(thale cress) hypothetical protein (At2g35605), Arabidopsis thaliana

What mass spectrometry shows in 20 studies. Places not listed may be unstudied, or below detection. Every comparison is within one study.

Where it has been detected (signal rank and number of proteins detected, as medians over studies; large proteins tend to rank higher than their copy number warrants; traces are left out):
- cell suspension culture; no. 710 of 4800 (1 study)
- cultured cells; no. 1200 of 3500 (3 studies, 240 to 1300)
- embryo; no. 1000 of 1900 (1 study)
- dry seed; no. 1800 of 2800 (1 study)
- root; no. 3000 of 7600 (3 studies, 240 to 5000)
- whole plant; no. 2600 of 4600 (3 studies, 2000 to 3100)
- leaf epidermis; no. 2400 of 3700 (1 study)
- seedling; no. 3000 of 5000 (7 studies, 1000 to 3800)

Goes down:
- carbon starvation vs control with carbon, in Arabidopsis thaliana Col-0 plants: 1.8x (n=4)
- nitrogen starvation vs control with nitrogen, in Arabidopsis thaliana Col-0 plants: 2x (n=4)
- carbon starvation vs control with carbon, in atg5 knockout, in Arabidopsis thaliana plants: 2.9x (n=4)
- nitrogen starvation vs control with nitrogen, in atg5 knockout, in Arabidopsis thaliana plants: 1.9x (n=4); this study has 4 more such comparisons

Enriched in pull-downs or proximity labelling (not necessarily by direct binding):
- TurboID-ROP6 pull-down vs TurboID-YFP alone, both mock-treated, in streptavidin pull-downs from 7-day-old Arabidopsis thaliana seedlings expressing TurboID-Venus-ROP6 vs streptavidin pull-downs from 7-day-old Arabidopsis thaliana seedlings expressing TurboID-YFP: quantified only in ROP6 mock (n=3)